uba5 – Ubiquitin-like modifier-activating enzyme 5 in Xenopus tropicalis

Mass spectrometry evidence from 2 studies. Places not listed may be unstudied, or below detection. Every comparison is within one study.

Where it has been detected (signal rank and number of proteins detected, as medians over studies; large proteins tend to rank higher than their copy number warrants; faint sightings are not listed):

back skin | no. 630 of 2100 (1 study)
toe tip with claw | no. 1100 of 2100 (1 study)
toe tip | no. 1200 of 2300 (1 study)
embryo | no. 1200 of 1900 (1 study)

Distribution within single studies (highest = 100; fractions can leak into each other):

back skin 100, toe tip with claw 35, toe tip 23

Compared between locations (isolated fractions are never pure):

clawless outer toe tips vs back skin [Xenopus tropicalis]: 3.8× lower (n=3)
clawed inner toe tips vs back skin [Xenopus tropicalis]: 2.7× lower (n=3)